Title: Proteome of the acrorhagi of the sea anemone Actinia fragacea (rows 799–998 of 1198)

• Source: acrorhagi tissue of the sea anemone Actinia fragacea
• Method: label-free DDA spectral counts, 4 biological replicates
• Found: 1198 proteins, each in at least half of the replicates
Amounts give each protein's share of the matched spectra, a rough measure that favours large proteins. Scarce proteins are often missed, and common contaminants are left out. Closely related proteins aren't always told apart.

{"symbol": "LOC116303842", "name": "peptidylprolyl isomerase", "abundance (%)": 0.02, "found in": "3/4"}
{"symbol": "LOC116291949", "name": "Coactosin-like protein", "abundance (%)": 0.02, "found in": "3/4"}
{"symbol": "LOC116300345", "name": "beta-N-acetylhexosaminidase", "abundance (%)": 0.02, "found in": "4/4"}
{"symbol": "LOC116303766", "name": "Ras-related protein Rab-14", "abundance (%)": 0.02, "found in": "4/4"}
{"symbol": "LOC116306661", "name": "Polyamine oxidase 1-like", "abundance (%)": 0.02, "found in": "4/4"}
{"symbol": "LOC116299666", "name": "Dynein light intermediate chain", "abundance (%)": 0.02, "found in": "3/4"}
{"symbol": "LOC116307006", "name": "4-hydroxy-2-oxoglutarate aldolase, mitochondrial", "abundance (%)": 0.02, "found in": "3/4"}
{"symbol": "LOC116286839", "name": "Zyxin", "abundance (%)": 0.02, "found in": "4/4"}
{"symbol": "LOC116303639", "name": "Isocitrate dehydrogenase", "abundance (%)": 0.02, "found in": "4/4"}
{"symbol": "LOC116308110", "name": "Ribose-phosphate pyrophosphokinase 4-like", "abundance (%)": 0.02, "found in": "4/4"}
{"symbol": "LOC116303734", "name": "Heterogeneous nuclear ribonucleoprotein U-like protein 1", "abundance (%)": 0.02, "found in": "4/4"}
{"symbol": "LOC116289962", "name": "MORN repeat-containing protein 4-like", "abundance (%)": 0.02, "found in": "3/4"}
{"symbol": "LOC116298753", "name": "Tauropine dehydrogenase-like", "abundance (%)": 0.02, "found in": "4/4"}
{"symbol": "LOC116300781", "name": "Large ribosomal subunit protein uL2", "abundance (%)": 0.02, "found in": "3/4"}
{"symbol": "LOC116291333", "name": "Nuclear migration protein nudC", "abundance (%)": 0.02, "found in": "4/4"}
{"symbol": "LOC116287354", "name": "Small ribosomal subunit protein eS1", "abundance (%)": 0.02, "found in": "4/4"}
{"symbol": "LOC116297837", "name": "60S ribosomal protein L13", "abundance (%)": 0.02, "found in": "4/4"}
{"symbol": "LOC116288165", "name": "Uncharacterized protein LOC116288165 isoform X1", "abundance (%)": 0.02, "found in": "4/4"}
{"symbol": "LOC116299572", "name": "Proteasome subunit alpha type", "abundance (%)": 0.02, "found in": "4/4"}
{"symbol": "LOC116306028", "name": "Scavenger receptor cysteine-rich type 1 protein M130-like", "abundance (%)": 0.02, "found in": "4/4"}
{"symbol": "LOC116301872", "name": "Uncharacterized protein LOC116301872 isoform X1", "abundance (%)": 0.02, "found in": "4/4"}
{"symbol": "LOC116301048", "name": "Serine/threonine-protein phosphatase 6 regulatory subunit 3-like", "abundance (%)": 0.02, "found in": "3/4"}
{"symbol": "LOC116294139", "name": "Small ribosomal subunit protein RACK1", "abundance (%)": 0.02, "found in": "3/4"}
{"symbol": "LOC116288205", "name": "NACHT domain- and WD repeat-containing protein 1-like isoform X1", "abundance (%)": 0.02, "found in": "3/4"}
{"symbol": "LOC116295501", "name": "Ubiquitin-like-conjugating enzyme ATG3", "abundance (%)": 0.02, "found in": "4/4"}
{"symbol": "LOC116303144", "name": "40S ribosomal protein S25", "abundance (%)": 0.02, "found in": "4/4"}
{"symbol": "LOC116306668", "name": "Uncharacterized protein LOC116306668", "abundance (%)": 0.02, "found in": "4/4"}
{"symbol": "LOC116297172", "name": "MAM and LDL-receptor class A domain-containing protein 2-like", "abundance (%)": 0.02, "found in": "4/4"}
{"symbol": "LOC116288564", "name": "Prefoldin subunit 1-like", "abundance (%)": 0.02, "found in": "4/4"}
{"symbol": "LOC116292888", "name": "Heterogeneous nuclear ribonucleoprotein A1-like", "abundance (%)": 0.02, "found in": "4/4"}
{"symbol": "LOC116304421", "name": "Alpha-dioxygenase 2-like", "abundance (%)": 0.02, "found in": "4/4"}
{"symbol": "LOC116290685", "name": "40S ribosomal protein S4", "abundance (%)": 0.02, "found in": "4/4"}
{"symbol": "LOC116303662", "name": "Aminopeptidase", "abundance (%)": 0.02, "found in": "4/4"}
{"symbol": "LOC116298539", "name": "Voltage-dependent anion-selective channel protein 2-like", "abundance (%)": 0.02, "found in": "4/4"}
{"symbol": "LOC116303169", "name": "Radixin-like", "abundance (%)": 0.02, "found in": "3/4"}
{"symbol": "LOC116291639", "name": "FERM, ARHGEF and pleckstrin domain-containing protein 1-like", "abundance (%)": 0.02, "found in": "3/4"}
{"symbol": "LOC116297790", "name": "Ankyrin repeat domain-containing protein 13D-like", "abundance (%)": 0.02, "found in": "3/4"}
{"symbol": "LOC116293155", "name": "Succinate dehydrogenase [ubiquinone] flavoprotein subunit, mitochondrial", "abundance (%)": 0.02, "found in": "4/4"}
{"symbol": "LOC116300354", "name": "beta-N-acetylhexosaminidase", "abundance (%)": 0.02, "found in": "3/4"}
{"symbol": "LOC116306822", "name": "Small ribosomal subunit protein uS9", "abundance (%)": 0.02, "found in": "4/4"}
{"symbol": "LOC116287637", "name": "Glyoxylate reductase/hydroxypyruvate reductase", "abundance (%)": 0.02, "found in": "4/4"}
{"symbol": "LOC116308665", "name": "Flotillin-1-like", "abundance (%)": 0.02, "found in": "4/4"}
{"symbol": "LOC116291172", "name": "Small ribosomal subunit protein uS5", "abundance (%)": 0.02, "found in": "4/4"}
{"symbol": "LOC116290562", "name": "Zinc finger RNA-binding protein-like", "abundance (%)": 0.02, "found in": "3/4"}
{"symbol": "LOC116300912", "name": "60S ribosomal protein L4-like", "abundance (%)": 0.02, "found in": "3/4"}
{"symbol": "LOC116306334", "name": "alpha-mannosidase", "abundance (%)": 0.02, "found in": "4/4"}
{"symbol": "LOC116291519", "name": "Large ribosomal subunit protein eL21", "abundance (%)": 0.02, "found in": "3/4"}
{"symbol": "LOC116286992", "name": "Peptidyl-prolyl cis-trans isomerase", "abundance (%)": 0.02, "found in": "4/4"}
{"symbol": "LOC116300404", "name": "alanine transaminase", "abundance (%)": 0.02, "found in": "4/4"}
{"symbol": "LOC116303548", "name": "Upstream activation factor subunit spp27-like", "abundance (%)": 0.02, "found in": "3/4"}
{"symbol": "LOC116295635", "name": "40S ribosomal protein S26", "abundance (%)": 0.02, "found in": "4/4"}
{"symbol": "LOC116287103", "name": "Golgi-associated plant pathogenesis-related protein 1-like", "abundance (%)": 0.02, "found in": "3/4"}
{"symbol": "LOC116307083", "name": "Ectonucleoside triphosphate diphosphohydrolase 1-like", "abundance (%)": 0.02, "found in": "3/4"}
{"symbol": "LOC116294569", "name": "Glutathione peroxidase", "abundance (%)": 0.02, "found in": "3/4"}
{"symbol": "LOC116288200", "name": "Ras-like protein RAS2", "abundance (%)": 0.02, "found in": "3/4"}
{"symbol": "LOC116303606", "name": "Uncharacterized skeletal organic matrix protein 5-like", "abundance (%)": 0.02, "found in": "2/4"}
{"symbol": "LOC116290062", "name": "Disco-interacting protein 2-like", "abundance (%)": 0.02, "found in": "2/4"}
{"symbol": "LOC116308160", "name": "Collagen alpha-1(I) chain-like", "abundance (%)": 0.02, "found in": "2/4"}
{"symbol": "LOC116299044", "name": "RNA-binding motif protein, X chromosome-like", "abundance (%)": 0.02, "found in": "2/4"}
{"symbol": "LOC116294288", "name": "Uncharacterized protein LOC116294288", "abundance (%)": 0.02, "found in": "2/4"}
{"symbol": "LOC116305095", "name": "Transmembrane protein 214-A-like", "abundance (%)": 0.02, "found in": "2/4"}
{"symbol": "LOC116286583", "name": "Heterogeneous nuclear ribonucleoproteins A2/B1-like", "abundance (%)": 0.02, "found in": "2/4"}
{"symbol": "LOC116289305", "name": "AP-1 complex subunit gamma", "abundance (%)": 0.02, "found in": "4/4"}
{"symbol": "LOC116289188", "name": "Endothelial differentiation-related factor 1-like", "abundance (%)": 0.02, "found in": "3/4"}
{"symbol": "LOC116304477", "name": "Wiskott-Aldrich syndrome protein family member", "abundance (%)": 0.02, "found in": "4/4"}
{"symbol": "LOC116295133", "name": "Uncharacterized protein LOC116295133", "abundance (%)": 0.02, "found in": "3/4"}
{"symbol": "LOC116286412", "name": "small monomeric GTPase", "abundance (%)": 0.02, "found in": "4/4"}
{"symbol": "LOC116301573", "name": "Uncharacterized protein LOC116301573", "abundance (%)": 0.02, "found in": "4/4"}
{"symbol": "LOC116298834", "name": "Elongin-C", "abundance (%)": 0.02, "found in": "4/4"}
{"symbol": "LOC116299628", "name": "Transport and Golgi organization protein 1 homolog isoform X1", "abundance (%)": 0.02, "found in": "4/4"}
{"symbol": "LOC116308980", "name": "Cathepsin L-like", "abundance (%)": 0.02, "found in": "3/4"}
{"symbol": "LOC116301416", "name": "ADP-ribosylation factor-like protein 8B-A", "abundance (%)": 0.02, "found in": "4/4"}
{"symbol": "LOC116305510", "name": "Uncharacterized protein LOC116305510", "abundance (%)": 0.02, "found in": "3/4"}
{"symbol": "LOC116298809", "name": "Band 4.1-like protein 1 isoform X1", "abundance (%)": 0.02, "found in": "3/4"}
{"symbol": "LOC116287108", "name": "Uncharacterized protein LOC116287108", "abundance (%)": 0.02, "found in": "4/4"}
{"symbol": "LOC116304900", "name": "Cysteine-rich with EGF-like domain protein 2 isoform X1", "abundance (%)": 0.02, "found in": "3/4"}
{"symbol": "LOC116291164", "name": "Protein D2-like", "abundance (%)": 0.02, "found in": "4/4"}
{"symbol": "LOC116300617", "name": "Dipeptidase", "abundance (%)": 0.02, "found in": "4/4"}
{"symbol": "LOC116290129", "name": "Ribosomal protein L19", "abundance (%)": 0.02, "found in": "3/4"}
{"symbol": "LOC116286644", "name": "NADH dehydrogenase [ubiquinone] 1 alpha subcomplex subunit 5-like", "abundance (%)": 0.02, "found in": "3/4"}
{"symbol": "LOC116292312", "name": "Peptidyl-prolyl cis-trans isomerase", "abundance (%)": 0.02, "found in": "3/4"}
{"symbol": "LOC116295019", "name": "NPC intracellular cholesterol transporter 2-like", "abundance (%)": 0.02, "found in": "4/4"}
{"symbol": "LOC116298215", "name": "60S ribosomal protein L7a", "abundance (%)": 0.02, "found in": "4/4"}
{"symbol": "LOC116299631", "name": "Polcalcin Jun o 2-like", "abundance (%)": 0.02, "found in": "4/4"}
{"symbol": "LOC116303209", "name": "non-specific serine/threonine protein kinase", "abundance (%)": 0.02, "found in": "3/4"}
{"symbol": "LOC116304913", "name": "39S ribosomal protein L12, mitochondrial-like", "abundance (%)": 0.02, "found in": "4/4"}
{"symbol": "LOC116290960", "name": "Small ribosomal subunit protein uS10", "abundance (%)": 0.02, "found in": "3/4"}
{"symbol": "LOC116300304", "name": "Profilin", "abundance (%)": 0.02, "found in": "3/4"}
{"symbol": "LOC116288841", "name": "RNA-binding protein FUS-like isoform X1", "abundance (%)": 0.02, "found in": "4/4"}
{"symbol": "LOC116307150", "name": "methionine adenosyltransferase", "abundance (%)": 0.02, "found in": "4/4"}
{"symbol": "LOC116303690", "name": "Cytochrome c", "abundance (%)": 0.02, "found in": "3/4"}
{"symbol": "LOC116299076", "name": "Collagen triple helix repeat-containing protein 1-like", "abundance (%)": 0.02, "found in": "4/4"}
{"symbol": "LOC116301445", "name": "MICOS complex subunit MIC19-like", "abundance (%)": 0.02, "found in": "3/4"}
{"symbol": "LOC116301855", "name": "Uncharacterized protein LOC116301855", "abundance (%)": 0.02, "found in": "4/4"}
{"symbol": "LOC116305516", "name": "GrpE protein homolog", "abundance (%)": 0.02, "found in": "3/4"}
{"symbol": "LOC116298102", "name": "Ribosomal protein", "abundance (%)": 0.02, "found in": "4/4"}
{"symbol": "LOC116298774", "name": "C-type mannose receptor 2-like", "abundance (%)": 0.02, "found in": "4/4"}
{"symbol": "LOC116287316", "name": "Elongin-B", "abundance (%)": 0.02, "found in": "3/4"}
{"symbol": "LOC116287099", "name": "VPS10 domain-containing receptor SorCS1-like", "abundance (%)": 0.02, "found in": "4/4"}
{"symbol": "LOC116304549", "name": "Adipose-secreted signaling protein", "abundance (%)": 0.02, "found in": "4/4"}
{"symbol": "LOC116296187", "name": "Proteasome subunit beta", "abundance (%)": 0.02, "found in": "4/4"}
{"symbol": "LOC116292849", "name": "Uncharacterized protein LOC116292849", "abundance (%)": 0.02, "found in": "3/4"}
{"symbol": "LOC116287250", "name": "Metalloendopeptidase", "abundance (%)": 0.02, "found in": "4/4"}
{"symbol": "LOC116300080", "name": "Cytoplasmic dynein 1 intermediate chain 2-like", "abundance (%)": 0.02, "found in": "4/4"}
{"symbol": "LOC116301404", "name": "Urocanate hydratase", "abundance (%)": 0.02, "found in": "3/4"}
{"symbol": "LOC116305706", "name": "Protocadherin-like protein", "abundance (%)": 0.02, "found in": "4/4"}
{"symbol": "LOC116292464", "name": "Uncharacterized protein LOC116292464", "abundance (%)": 0.02, "found in": "4/4"}
{"symbol": "LOC116290636", "name": "Septin", "abundance (%)": 0.02, "found in": "3/4"}
{"symbol": "LOC116305382", "name": "Heat shock factor protein-like isoform X1", "abundance (%)": 0.02, "found in": "4/4"}
{"symbol": "LOC116304904", "name": "Purple acid phosphatase", "abundance (%)": 0.02, "found in": "3/4"}
{"symbol": "LOC116290842", "name": "Uncharacterized protein LOC116290842", "abundance (%)": 0.019, "found in": "2/4"}
{"symbol": "LOC116287309", "name": "60S ribosomal protein L23a-like", "abundance (%)": 0.019, "found in": "2/4"}
{"symbol": "LOC116291256", "name": "Myoferlin-like isoform X1", "abundance (%)": 0.019, "found in": "3/4"}
{"symbol": "LOC116302848", "name": "Immunoglobulin superfamily member 10-like", "abundance (%)": 0.019, "found in": "3/4"}
{"symbol": "LOC116288778", "name": "Ataxin-2 homolog isoform X1", "abundance (%)": 0.019, "found in": "3/4"}
{"symbol": "LOC116302509", "name": "Uncharacterized protein LOC116302509", "abundance (%)": 0.019, "found in": "3/4"}
{"symbol": "LOC116296668", "name": "Beta-lactamase-like 1", "abundance (%)": 0.019, "found in": "3/4"}
{"symbol": "LOC116301000", "name": "Protein-UDP acetylgalactosaminyltransferase 7", "abundance (%)": 0.019, "found in": "3/4"}
{"symbol": "LOC116308258", "name": "Collagen alpha-1(I) chain-like", "abundance (%)": 0.019, "found in": "4/4"}
{"symbol": "LOC116288837", "name": "Protein BOLA2-like", "abundance (%)": 0.019, "found in": "4/4"}
{"symbol": "LOC116306284", "name": "Uncharacterized protein LOC116306284 isoform X1", "abundance (%)": 0.019, "found in": "4/4"}
{"symbol": "LOC116306087", "name": "Uncharacterized protein LOC116306087", "abundance (%)": 0.019, "found in": "4/4"}
{"symbol": "LOC116307610", "name": "Uncharacterized protein LOC116307610", "abundance (%)": 0.019, "found in": "4/4"}
{"symbol": "LOC116298613", "name": "Uricase", "abundance (%)": 0.019, "found in": "3/4"}
{"symbol": "LOC116297651", "name": "Glutamic acid-rich protein-like", "abundance (%)": 0.019, "found in": "3/4"}
{"symbol": "LOC116298347", "name": "Uncharacterized protein LOC116298347", "abundance (%)": 0.019, "found in": "3/4"}
{"symbol": "LOC116306705", "name": "small monomeric GTPase", "abundance (%)": 0.019, "found in": "4/4"}
{"symbol": "LOC116297726", "name": "Large ribosomal subunit protein uL18", "abundance (%)": 0.019, "found in": "3/4"}
{"symbol": "LOC116290823", "name": "non-specific serine/threonine protein kinase", "abundance (%)": 0.019, "found in": "3/4"}
{"symbol": "LOC116286728", "name": "D-lactate dehydrogenase (cytochrome)", "abundance (%)": 0.019, "found in": "4/4"}
{"symbol": "LOC116292139", "name": "Large ribosomal subunit protein uL5", "abundance (%)": 0.019, "found in": "4/4"}
{"symbol": "LOC116291709", "name": "ADP-ribosyl cyclase/cyclic ADP-ribose hydrolase-like", "abundance (%)": 0.019, "found in": "4/4"}
{"symbol": "LOC116291872", "name": "Caltractin", "abundance (%)": 0.019, "found in": "4/4"}
{"symbol": "LOC116287220", "name": "Cytoplasmic FMR1-interacting protein", "abundance (%)": 0.019, "found in": "4/4"}
{"symbol": "LOC116299610", "name": "Ficolin-2-like", "abundance (%)": 0.019, "found in": "3/4"}
{"symbol": "LOC116303204", "name": "Uncharacterized protein LOC116303204", "abundance (%)": 0.019, "found in": "3/4"}
{"symbol": "LOC116290837", "name": "Nuclear pore membrane glycoprotein 210-like", "abundance (%)": 0.019, "found in": "4/4"}
{"symbol": "LOC116298142", "name": "Leucine zipper transcription factor-like protein 1", "abundance (%)": 0.019, "found in": "3/4"}
{"symbol": "LOC116286612", "name": "Acid ceramidase", "abundance (%)": 0.019, "found in": "4/4"}
{"symbol": "LOC116289328", "name": "Late endosomal/lysosomal adaptor and MAPK and MTOR activator 5", "abundance (%)": 0.019, "found in": "4/4"}
{"symbol": "LOC116298195", "name": "Rab GDP dissociation inhibitor", "abundance (%)": 0.019, "found in": "4/4"}
{"symbol": "P0DUW9", "name": "DELTA-actitoxin-Afr1d", "abundance (%)": 0.019, "found in": "4/4"}
{"symbol": "LOC116303695", "name": "Uncharacterized protein LOC116303695", "abundance (%)": 0.019, "found in": "3/4"}
{"symbol": "LOC116287572", "name": "Ubiquinone biosynthesis monooxygenase COQ6, mitochondrial-like", "abundance (%)": 0.019, "found in": "4/4"}
{"symbol": "LOC116287981", "name": "Uncharacterized protein LOC116287981", "abundance (%)": 0.019, "found in": "4/4"}
{"symbol": "LOC116290990", "name": "U6 snRNA-associated Sm-like protein LSm7", "abundance (%)": 0.019, "found in": "4/4"}
{"symbol": "LOC116297577", "name": "Carboxypeptidase D-like", "abundance (%)": 0.019, "found in": "4/4"}
{"symbol": "LOC116300093", "name": "Alpha-endosulfine-like", "abundance (%)": 0.019, "found in": "3/4"}
{"symbol": "LOC116294071", "name": "Uncharacterized protein LOC116294071 isoform X1", "abundance (%)": 0.019, "found in": "3/4"}
{"symbol": "LOC116294805", "name": "Uncharacterized protein LOC116294805", "abundance (%)": 0.019, "found in": "4/4"}
{"symbol": "LOC116290533", "name": "Metalloendopeptidase", "abundance (%)": 0.019, "found in": "3/4"}
{"symbol": "LOC116297379", "name": "Charged multivesicular body protein 2a-like", "abundance (%)": 0.019, "found in": "3/4"}
{"symbol": "LOC116287818", "name": "Sialate O-acetylesterase-like", "abundance (%)": 0.019, "found in": "3/4"}
{"symbol": "A0A515MEM9", "name": "DELTA-actitoxin-Afr1e", "abundance (%)": 0.019, "found in": "4/4"}
{"symbol": "LOC116303794", "name": "Neuroblast differentiation-associated protein AHNAK-like", "abundance (%)": 0.019, "found in": "3/4"}
{"symbol": "LOC116291339", "name": "DBH-like monooxygenase protein 2 homolog", "abundance (%)": 0.019, "found in": "4/4"}
{"symbol": "LOC116300703", "name": "Valine--tRNA ligase", "abundance (%)": 0.019, "found in": "3/4"}
{"symbol": "LOC116291216", "name": "Intraflagellar transport protein 56-like", "abundance (%)": 0.019, "found in": "4/4"}
{"symbol": "LOC116295238", "name": "Testin-like isoform X1", "abundance (%)": 0.019, "found in": "3/4"}
{"symbol": "LOC116288478", "name": "Mucin-like protein", "abundance (%)": 0.019, "found in": "4/4"}
{"symbol": "LOC116301875", "name": "Peptidase M20 domain-containing protein 2", "abundance (%)": 0.019, "found in": "4/4"}
{"symbol": "LOC116298073", "name": "alpha-L-fucosidase", "abundance (%)": 0.019, "found in": "3/4"}
{"symbol": "LOC116301682", "name": "AP-3 complex subunit delta", "abundance (%)": 0.019, "found in": "3/4"}
{"symbol": "LOC116301669", "name": "60S ribosomal protein L18a", "abundance (%)": 0.019, "found in": "3/4"}
{"symbol": "LOC116286646", "name": "Isoleucine--tRNA ligase, cytoplasmic", "abundance (%)": 0.019, "found in": "4/4"}
{"symbol": "LOC116300823", "name": "Uncharacterized protein LOC116300823", "abundance (%)": 0.019, "found in": "3/4"}
{"symbol": "LOC116292171", "name": "Deleted in malignant brain tumors 1 protein-like", "abundance (%)": 0.019, "found in": "3/4"}
{"symbol": "LOC116294132", "name": "Toll-interacting protein-like", "abundance (%)": 0.019, "found in": "4/4"}
{"symbol": "LOC116305892", "name": "von Willebrand factor A domain-containing protein 7-like", "abundance (%)": 0.019, "found in": "3/4"}
{"symbol": "LOC116306573", "name": "Uncharacterized protein LOC116306573", "abundance (%)": 0.019, "found in": "3/4"}
{"symbol": "LOC116297031", "name": "N(G),N(G)-dimethylarginine dimethylaminohydrolase 1-like", "abundance (%)": 0.019, "found in": "3/4"}
{"symbol": "LOC116300486", "name": "Uncharacterized protein LOC116300486", "abundance (%)": 0.019, "found in": "3/4"}
{"symbol": "LOC116305773", "name": "receptor protein-tyrosine kinase", "abundance (%)": 0.019, "found in": "4/4"}
{"symbol": "LOC116296138", "name": "Uncharacterized protein LOC116296138", "abundance (%)": 0.019, "found in": "3/4"}
{"symbol": "LOC116298219", "name": "Uncharacterized protein LOC116298219 isoform X1", "abundance (%)": 0.019, "found in": "3/4"}
{"symbol": "LOC116289399", "name": "ADP-ribosylation factor GTPase-activating protein 3-like", "abundance (%)": 0.019, "found in": "3/4"}
{"symbol": "LOC116287402", "name": "A disintegrin and metalloproteinase with thrombospondin motifs adt-2-like", "abundance (%)": 0.019, "found in": "4/4"}
{"symbol": "LOC116299887", "name": "Plexin-A4-like", "abundance (%)": 0.019, "found in": "3/4"}
{"symbol": "LOC116298467", "name": "Isochorismatase domain-containing protein 1-like", "abundance (%)": 0.019, "found in": "4/4"}
{"symbol": "LOC116303416", "name": "40S ribosomal protein S15a-like", "abundance (%)": 0.019, "found in": "4/4"}
{"symbol": "LOC116286446", "name": "Partner of Y14 and mago-like", "abundance (%)": 0.019, "found in": "3/4"}
{"symbol": "LOC116306277", "name": "Carbonic anhydrase", "abundance (%)": 0.019, "found in": "4/4"}
{"symbol": "LOC116297037", "name": "Transcription factor A, mitochondrial-like", "abundance (%)": 0.019, "found in": "4/4"}
{"symbol": "LOC116306433", "name": "Dynein assembly factor 1, axonemal-like", "abundance (%)": 0.019, "found in": "3/4"}
{"symbol": "LOC116286964", "name": "Cleavage stimulation factor subunit 2-like", "abundance (%)": 0.019, "found in": "4/4"}
{"symbol": "LOC116306839", "name": "Copine-3", "abundance (%)": 0.019, "found in": "3/4"}
{"symbol": "LOC116292775", "name": "Vitelline membrane outer layer protein 1-like isoform X1", "abundance (%)": 0.019, "found in": "4/4"}
{"symbol": "LOC116296597", "name": "PSME3-interacting protein-like isoform X1", "abundance (%)": 0.019, "found in": "3/4"}
{"symbol": "LOC116300628", "name": "E3 ubiquitin-protein ligase", "abundance (%)": 0.019, "found in": "3/4"}
{"symbol": "LOC116304741", "name": "Alpha-N-acetylglucosaminidase", "abundance (%)": 0.019, "found in": "3/4"}
{"symbol": "LOC116301038", "name": "Tubby-like protein", "abundance (%)": 0.019, "found in": "3/4"}
{"symbol": "LOC116293899", "name": "45 kDa calcium-binding protein", "abundance (%)": 0.019, "found in": "3/4"}
{"symbol": "LOC116295391", "name": "Thioredoxin, mitochondrial-like", "abundance (%)": 0.019, "found in": "3/4"}
{"symbol": "LOC116294872", "name": "Deaminated glutathione amidase-like", "abundance (%)": 0.019, "found in": "3/4"}
{"symbol": "LOC116301797", "name": "Eukaryotic translation initiation factor 1-like", "abundance (%)": 0.019, "found in": "3/4"}
{"symbol": "LOC116300402", "name": "Biogenesis of lysosome-related organelles complex 1 subunit 2-like", "abundance (%)": 0.019, "found in": "3/4"}
{"symbol": "LOC116293963", "name": "Uncharacterized protein YMR196W-like isoform X1", "abundance (%)": 0.019, "found in": "4/4"}
{"symbol": "LOC116293470", "name": "Formin-like protein 5 isoform X1", "abundance (%)": 0.019, "found in": "4/4"}
{"symbol": "LOC116292347", "name": "Neurofilament heavy polypeptide-like", "abundance (%)": 0.019, "found in": "4/4"}
{"symbol": "LOC116303581", "name": "Mucin-like protein", "abundance (%)": 0.019, "found in": "3/4"}